Long-term estrogen-deprived versus parental human MCF7 breast cancer cells: whole-cell proteome (rows 1–251 of 2011)

MCF7 cells are estrogen receptor-positive breast cancer cells that normally depend on estradiol to grow. Culturing them for a long time without estrogen, in phenol red-free medium with charcoal-stripped serum, selects sublines that proliferate regardless, modelling resistance to aromatase inhibitors. These estrogen-deprived cells are compared with parental cells kept in standard medium with 10 nM estradiol.

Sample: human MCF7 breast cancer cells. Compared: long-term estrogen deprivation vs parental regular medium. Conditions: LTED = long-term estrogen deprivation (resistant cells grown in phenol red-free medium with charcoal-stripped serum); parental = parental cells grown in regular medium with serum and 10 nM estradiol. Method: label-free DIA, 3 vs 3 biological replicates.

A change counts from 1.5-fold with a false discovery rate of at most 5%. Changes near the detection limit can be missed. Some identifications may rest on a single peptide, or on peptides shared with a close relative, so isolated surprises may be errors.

Of 7212 proteins compared, 1080 were higher and 931 lower in “LTED” than in “parental”.

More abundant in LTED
gene	protein	fold	q
GNB5	Guanine nucleotide-binding protein subunit beta-5	31×	0.0004
BASP1	Brain acid soluble protein 1	28×	9e-05
TYMP	Thymidine phosphorylase	26×	0.0001
AGR2	Anterior gradient protein 2 homolog	24×	0.0003
SPPL2A	Signal peptide peptidase-like 2A	21×	1e-05
DTWD1	tRNA-uridine aminocarboxypropyltransferase 1	19×	9e-06
ACSL4	Long-chain-fatty-acid--CoA ligase 4	18×	0.0001
SLC2A6	Solute carrier family 2, facilitated glucose transporter member 6	18×	0.0007
USP8	Ubiquitin carboxyl-terminal hydrolase 8	16×	3e-06
LXN	Latexin	15×	1e-05
TMOD2	Tropomodulin-2	15×	9e-05
ARPP19	cAMP-regulated phosphoprotein 19	14×	1e-05
CDK6	Cyclin-dependent kinase 6	14×	0.0008
MYO5A	Unconventional myosin-Va	14×	6e-06
SNCG	Gamma-synuclein	14×	4e-05
SEPTIN10	Septin-10	14×	5e-05
ST3GAL1	CMP-N-acetylneuraminate-beta-galactosamide-alpha-2,3-sialyltransferase 1	13×	2e-05
NAPRT	Nicotinate phosphoribosyltransferase	13×	2e-05
FAM20C	Extracellular serine/threonine protein kinase FAM20C	13×	0.03
TMEM181	Transmembrane protein 181	12×	0.0001
CLU	Clusterin	12×	8e-05
TGFB1I1	Transforming growth factor beta-1-induced transcript 1 protein	12×	6e-05
FUT8	Alpha-(1,6)-fucosyltransferase	12×	9e-06
CXCR4	C-X-C chemokine receptor type 4	12×	0.03
SLC27A2	Long-chain fatty acid transport protein 2	12×	3e-05
PHLDA1	Pleckstrin homology-like domain family A member 1	11×	0.02
SH3BGRL2	SH3 domain-binding glutamic acid-rich-like protein 2	11×	0.004
TRIQK	Triple QxxK/R motif-containing protein	11×	0.001
RFTN1	Raftlin	11×	0.0001
SRGAP3	SLIT-ROBO Rho GTPase-activating protein 3	11×	0.0007
TNFAIP8L3	Tumor necrosis factor alpha-induced protein 8-like protein 3	11×	0.006
ESR1	Estrogen receptor	11×	3e-05
TRPM7	Transient receptor potential cation channel subfamily M member 7	11×	3e-05
SHANK2	SH3 and multiple ankyrin repeat domains protein 2	9.9×	0.0004
ASB9	Ankyrin repeat and SOCS box protein 9	9.3×	0.01
NUPR1	Nuclear protein 1	9.3×	0.004
BOK	Bcl-2-related ovarian killer protein	9.3×	0.002
ITPR1	Inositol 1,4,5-trisphosphate-gated calcium channel ITPR1	9.2×	6e-06
DMXL2	DmX-like protein 2	9×	8e-06
DCLK1	Serine/threonine-protein kinase DCLK1	8.8×	5e-05
SOWAHC	Ankyrin repeat domain-containing protein SOWAHC	8.8×	0.0002
BCAS1	Breast carcinoma-amplified sequence 1	8.6×	0.0003
C1orf43	Protein C1orf43	8.5×	0.02
NET1	Neuroepithelial cell-transforming gene 1 protein	8.4×	0.0004
MYO5C	Unconventional myosin-Vc	8.3×	6e-06
CYP1A1	Cytochrome P450 1A1	8.3×	0.03
LYSMD2	LysM and putative peptidoglycan-binding domain-containing protein 2	7.9×	9e-06
ARFGEF3	Brefeldin A-inhibited guanine nucleotide-exchange protein 3	7.9×	2e-05
PREX1	Phosphatidylinositol 3,4,5-trisphosphate-dependent Rac exchanger 1 protein	7.9×	7e-05
FAM221A	Protein FAM221A	7.9×	0.0002
SLC34A2	Sodium-dependent phosphate transport protein 2B	7.8×	6e-06
FARP1	FERM, ARHGEF and pleckstrin domain-containing protein 1	7.7×	0.0001
LMCD1	LIM and cysteine-rich domains protein 1	7.4×	0.0002
RGS6	Regulator of G-protein signaling 6	7.3×	0.04
CAB39L	Calcium-binding protein 39-like	7.3×	4e-05
TMEM135	Transmembrane protein 135	7.2×	7e-05
AR	Androgen receptor	7.1×	4e-05
VWDE	von Willebrand factor D and EGF domain-containing protein	7×	0.001
PCDH1	Protocadherin-1	7×	0.0007
ANTXR2	Anthrax toxin receptor 2	6.9×	0.0002
ANKMY2	Ankyrin repeat and MYND domain-containing protein 2	6.9×	7e-05
RAB27A	Ras-related protein Rab-27A	6.8×	3e-05
GDAP1	Ganglioside-induced differentiation-associated protein 1	6.8×	3e-05
DGLUCY	D-glutamate cyclase, mitochondrial	6.7×	0.001
CDCA7L	Cell division cycle-associated 7-like protein	6.7×	0.0004
CXADR	Coxsackievirus and adenovirus receptor	6.6×	0.002
GLYATL1	Glycine N-acyltransferase-like protein 1	6.6×	0.005
MCF2L	Guanine nucleotide exchange factor DBS	6.6×	0.05
MYO1B	Unconventional myosin-Ib	6.6×	7e-06
AP4E1	AP-4 complex subunit epsilon-1	6.5×	6e-06
EPB41L2	Band 4.1-like protein 2	6.4×	7e-05
TFPI	Tissue factor pathway inhibitor	6.4×	0.003
ACSL3	Fatty acid CoA ligase Acsl3	6.3×	3e-05
FLNA	Filamin-A	6.2×	1e-05
TESK2	Dual specificity testis-specific protein kinase 2	6.1×	0.0004
ICAM1	Intercellular adhesion molecule 1	6.1×	0.0001
ABHD17C	Alpha/beta hydrolase domain-containing protein 17C	6.1×	6e-05
AKAP5	A-kinase anchor protein 5	6×	0.004
CCDC126	Coiled-coil domain-containing protein 126	6×	0.0004
PKN3	Serine/threonine-protein kinase N3	6×	0.0005
TTC9	Tetratricopeptide repeat protein 9A	6×	0.0006
PCDH7	Protocadherin-7	5.8×	0.0002
DKK1	Dickkopf-related protein 1	5.7×	0.0006
CPE	Carboxypeptidase E	5.7×	0.01
ATP2A3	Sarcoplasmic/endoplasmic reticulum calcium ATPase 3	5.7×	0.0001
DPYSL5	Dihydropyrimidinase-related protein 5	5.7×	0.001
TMOD3	Tropomodulin-3	5.6×	3e-05
VGF	Neurosecretory protein VGF	5.5×	0.002
THBS1	Thrombospondin-1	5.5×	0.0002
SLIT1	Slit homolog 1 protein	5.4×	0.0006
KIF5A	Kinesin heavy chain isoform 5A	5.4×	0.02
CMC4	Cx9C motif-containing protein 4	5.3×	0.0001
MBNL2	Muscleblind-like protein 2	5.3×	0.001
BBC3	Bcl-2-binding component 3, isoforms 1/2	5.3×	0.01
OBSL1	Obscurin-like protein 1	5.3×	0.0009
MAP1B	Microtubule-associated protein 1B	5.3×	0.0007
NPNT	Nephronectin	5.2×	0.002
GABPB1	GA-binding protein subunit beta-1	5.2×	0.05
BCAM	Basal cell adhesion molecule	5.1×	0.0004
L1CAM	Neural cell adhesion molecule L1	5.1×	0.0009
MICAL1	[F-actin]-monooxygenase MICAL1	5.1×	0.0003
EEF1A2	Elongation factor 1-alpha 2	5.1×	7e-05
BAMBI	BMP and activin membrane-bound inhibitor homolog	5×	0.005
MAPK12	Mitogen-activated protein kinase 12	5×	0.001
FOLH1/FOLH1B	Glutamate carboxypeptidase 2	5×	0.008
RAB28	Ras-related protein Rab-28	4.9×	0.007
EFEMP1	EGF-containing fibulin-like extracellular matrix protein 1	4.9×	0.007
NUDT7	Peroxisomal coenzyme A diphosphatase NUDT7	4.8×	0.0005
ARNT2	Aryl hydrocarbon receptor nuclear translocator 2	4.8×	0.001
EFNB2	Ephrin-B2	4.8×	0.0001
AP4B1	AP-4 complex subunit beta-1	4.7×	9e-06
RAB39B	Ras-related protein Rab-39B	4.7×	0.0003
IDNK	Probable gluconokinase	4.7×	0.0006
SELENBP1	Methanethiol oxidase	4.6×	0.0001
C16orf46	Uncharacterized protein C16orf46	4.6×	0.0002
PRR15	Proline-rich protein 15	4.6×	0.0007
SIPA1L2	Signal-induced proliferation-associated 1-like protein 2	4.6×	0.004
PAK1	Serine/threonine-protein kinase PAK 1	4.6×	0.0001
SEPSECS	O-phosphoseryl-tRNA(Sec) selenium transferase	4.6×	7e-05
SCD	Stearoyl-CoA desaturase	4.5×	0.0004
SMIM20	Small integral membrane protein 20	4.5×	0.0005
TAPT1	Transmembrane anterior posterior transformation protein 1 homolog	4.5×	4e-05
GRTP1	Growth hormone-regulated TBC protein 1	4.5×	0.0002
MME	Neprilysin	4.4×	0.003
ABCC5	ATP-binding cassette sub-family C member 5	4.4×	7e-05
SHANK2	SH3 and multiple ankyrin repeat domains protein 2	4.4×	0.0002

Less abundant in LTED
symbol	name	fold	q
PDZK1	Na(+)/H(+) exchange regulatory cofactor NHE-RF3	58×	2e-05
DNALI1	Axonemal dynein light intermediate polypeptide 1	56×	0.0004
CYBA	Cytochrome b-245 light chain	36×	9e-05
FABP3	Fatty acid-binding protein, heart	26×	1e-05
TRIP6	Thyroid receptor-interacting protein 6	25×	0.0001
CLIC3	Chloride intracellular channel protein 3	22×	2e-05
IFI35	Interferon-induced 35 kDa protein	21×	0.0004
GAL3ST2	Galactose-3-O-sulfotransferase 2	20×	0.0001
IFIT1	Antiviral innate immune response effector IFIT1	20×	0.002
MAOB	Amine oxidase [flavin-containing] B	20×	7e-05
S100A8	Protein S100-A8	20×	3e-05
EGR3	Early growth response protein 3	19×	0.0002
SPHK1	Sphingosine kinase 1	19×	0.0008
SLC26A2	Sulfate transporter	19×	0.0001
GREB1	Protein GREB1	16×	1e-05
ZNF385B	Zinc finger protein 385B	15×	0.0007
SUSD2	Sushi domain-containing protein 2	14×	3e-05
PADI2	Protein-arginine deiminase type-2	14×	6e-05
PDLIM3	PDZ and LIM domain protein 3	13×	0.01
HSPB8	Heat shock protein beta-8	12×	4e-05
CA2	Carbonic anhydrase 2	12×	4e-05
ESPN	Espin	12×	4e-05
CD82	CD82 antigen	11×	0.0003
DNASE1L2	Deoxyribonuclease-1-like 2	11×	0.001
S100A4	Protein S100-A4	11×	0.0001
RAPGEFL1	Rap guanine nucleotide exchange factor-like 1	11×	0.003
TAP1	Antigen peptide transporter 1	11×	0.0005
CELSR2	Cadherin EGF LAG seven-pass G-type receptor 2	10×	2e-05
MROH6	Maestro heat-like repeat-containing protein family member 6	10×	0.01
LGALS3BP	Galectin-3-binding protein	10×	0.0002
MOCS2	Molybdopterin synthase catalytic subunit	9.8×	6e-05
DDX60	Probable ATP-dependent RNA helicase DDX60	9.6×	0.02
RIGI	Antiviral innate immune response receptor RIG-I	9.4×	0.0002
MUC1	Mucin-1	9.3×	3e-05
FHL1	Four and a half LIM domains protein 1	9.3×	9e-05
S100A14	Protein S100-A14	9×	0.004
HNMT	Histamine N-methyltransferase	8.7×	3e-05
POF1B	Protein POF1B	8.6×	3e-05
GNB4	Guanine nucleotide-binding protein subunit beta-4	8.6×	0.0002
ITGA2	Integrin alpha-2	8.6×	2e-05
IFITM3	Interferon-induced transmembrane protein 3	8.4×	0.0005
DMD	Dystrophin	8.2×	9e-05
FKBP11	Peptidyl-prolyl cis-trans isomerase FKBP11	8.2×	8e-06
ATP6V0A4	V-type proton ATPase 116 kDa subunit a 4	8.2×	0.01
PLBD1	Phospholipase B-like 1	7.7×	0.0003
TCEA3	Transcription elongation factor A protein 3	7.6×	0.001
SYNE1	Nesprin-1	7.4×	0.0002
ANXA1	Annexin A1	7.4×	0.001
PLCD3	1-phosphatidylinositol 4,5-bisphosphate phosphodiesterase delta-3	7.3×	0.0001
TENM3	Teneurin-3	7.3×	0.001
RHOD	Rho-related GTP-binding protein RhoD	7×	2e-05
IRF9	Interferon regulatory factor 9	6.9×	0.02
EFHD1	EF-hand domain-containing protein D1	6.7×	0.003
RNF223	RING finger protein 223	6.7×	0.003
TMEM164	Transmembrane protein 164	6.6×	0.001
SFXN3	Sideroflexin-3	6.6×	7e-05
CXXC5	CXXC-type zinc finger protein 5	6.4×	5e-05
STMN3	Stathmin-3	6.4×	3e-05
HLA-C	HLA class I histocompatibility antigen, C alpha chain	6.4×	0.0002
HPGD	15-hydroxyprostaglandin dehydrogenase [NAD(+)]	6.4×	0.004
INAFM1	Putative transmembrane protein INAFM1	6.3×	0.001
IGFBP5	Insulin-like growth factor-binding protein 5	6.3×	0.01
IFIH1	Interferon-induced helicase C domain-containing protein 1	6.2×	0.001
PGR	Progesterone receptor	6.1×	0.0006
FERMT1	Fermitin family homolog 1	5.9×	0.02
KLF13	Krueppel-like factor 13	5.9×	0.0003
NUDT10/NUDT11	Diphosphoinositol polyphosphate phosphohydrolase 3-alpha	5.9×	0.0003
SYTL5	Synaptotagmin-like protein 5	5.9×	0.0005
CDC42EP5	Cdc42 effector protein 5	5.8×	0.007
SMPDL3B	Acid sphingomyelinase-like phosphodiesterase 3b	5.7×	0.0003
VAMP2	Vesicle-associated membrane protein 2	5.7×	9e-05
NRIP1	Nuclear receptor-interacting protein 1	5.7×	0.01
IL24	Interleukin-24	5.6×	0.004
PLOD2	Procollagen-lysine,2-oxoglutarate 5-dioxygenase 2	5.6×	7e-05
IRS1	Insulin receptor substrate 1	5.5×	3e-05
FGFR4	Fibroblast growth factor receptor 4	5.4×	0.0003
HLA-A	HLA class I histocompatibility antigen, A alpha chain	5.3×	9e-05
CALB2	Calretinin	5.1×	0.03
ZCCHC2	Zinc finger CCHC domain-containing protein 2	5.1×	0.02
GPC6	Glypican-6	5×	0.007
AREG	Amphiregulin	5×	0.001
ADA	Adenosine deaminase	5×	0.0005
B4GALT1	Beta-1,4-galactosyltransferase 1	4.9×	7e-05
QPRT	Nicotinate-nucleotide pyrophosphorylase [carboxylating]	4.9×	0.001
PRTFDC1	Phosphoribosyltransferase domain-containing protein 1	4.9×	7e-05
PARP14	Protein mono-ADP-ribosyltransferase PARP14	4.8×	0.007
SYT12	Synaptotagmin-12	4.8×	0.005
BAG3	BAG family molecular chaperone regulator 3	4.8×	0.004
C1orf226	Uncharacterized protein C1orf226	4.7×	4e-05
DTX3L	E3 ubiquitin-protein ligase DTX3L	4.7×	0.006
NT5DC3	5'-nucleotidase domain-containing protein 3	4.7×	4e-05
NEIL2	Endonuclease 8-like 2	4.7×	0.0004
ACSL1	Long-chain-fatty-acid--CoA ligase 1	4.7×	9e-05
ASS1	Argininosuccinate synthase	4.6×	9e-05
TTC39A	HCG40295, isoform CRA_d	4.6×	0.0001
RCN1	Reticulocalbin-1	4.6×	0.0003
RIN1	Ras and Rab interactor 1	4.4×	0.0001
OAS3	2'-5'-oligoadenylate synthase 3	4.4×	0.005
FRG1	Protein FRG1	4.4×	0.0007
APOE	Apolipoprotein E	4.4×	0.0004
SEC11C	Signal peptidase complex catalytic subunit SEC11C	4.4×	0.0002
PARP10	Protein mono-ADP-ribosyltransferase PARP10	4.3×	0.002
STOM	Stomatin	4.3×	6e-05
SULT1A3/SULT1A4	Sulfotransferase 1A3	4.3×	0.001
SCIN	Scinderin	4.2×	0.0001
SLC3A2	Amino acid transporter heavy chain SLC3A2	4.2×	1e-05
CA12	Carbonic anhydrase 12	4.1×	9e-05
NOTCH1	Neurogenic locus notch homolog protein 1	4.1×	0.0004
SPART	Spartin	4.1×	4e-05
CLIP2	CAP-Gly domain-containing linker protein 2	4×	0.01
KIAA1217	Sickle tail protein homolog	4×	0.001
RHBDF2	Inactive rhomboid protein 2	4×	0.007
NPM3	Nucleoplasmin-3	4×	0.0005
MEX3A	RNA-binding protein MEX3A	4×	0.004
CD109	CD109 antigen	4×	0.002
SLC7A5	Large neutral amino acids transporter small subunit 1	4×	4e-05
SEMA4C	Semaphorin-4C	3.9×	0.0002
SYNPO2	Synaptopodin-2	3.9×	0.006
AMD1	S-adenosylmethionine decarboxylase proenzyme	3.9×	0.01
ARHGEF10L	Rho guanine nucleotide exchange factor 10-like protein	3.9×	0.0002
MLKL	Mixed lineage kinase domain-like protein	3.9×	4e-05
KSR1	Kinase suppressor of Ras 1	3.8×	0.001
POLR3G	DNA-directed RNA polymerase III subunit RPC7	3.7×	0.0003
IDS	Iduronate 2-sulfatase	3.7×	0.05
ISG20	Interferon-stimulated gene 20 kDa protein	3.7×	0.0005

The estradiol-induced genes GREB1 and PDZK1 are among the strongest decreases, consistent with the loss of estrogen stimulation. Interferon-related proteins such as IFIT1, IFI35 and TAP1 also drop, while CDK6, CXCR4, clusterin and the fatty acid-handling enzymes ACSL4 and SLC27A2 rise. The two sides differ in medium and serum as well as in months of selection, so not every change is a direct effect of estrogen withdrawal.